Title: Mus musculus Tmem145 (Transmembrane protein 145)

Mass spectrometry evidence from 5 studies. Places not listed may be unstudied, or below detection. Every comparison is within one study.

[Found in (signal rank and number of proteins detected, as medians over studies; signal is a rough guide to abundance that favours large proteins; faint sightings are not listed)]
primary neurons  no. 2600 of 9200 (1 study)
hypothalamus  no. 4500 of 6700 (2 studies, 4300 to 4700)
cortical neurons  no. 5500 of 8600 (1 study)

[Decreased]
brain of C57BL/6J mice; 4 weeks vs 1 week of age: 1.7-fold (n=9)